Neurospora crassa NCU11348 (NADH dehydrogenase [ubiquinone] 1 beta subcomplex subunit 7)

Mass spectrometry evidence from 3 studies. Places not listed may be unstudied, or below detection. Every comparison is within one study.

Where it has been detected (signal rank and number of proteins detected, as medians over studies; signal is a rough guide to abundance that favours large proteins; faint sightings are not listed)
- mycelium	rank 1600 of 3600 (1 study)
- conidia	rank 1700 of 3600 (1 study)
- cultured cells	rank 1900 of 3200 (2 studies, 1800 to 2000)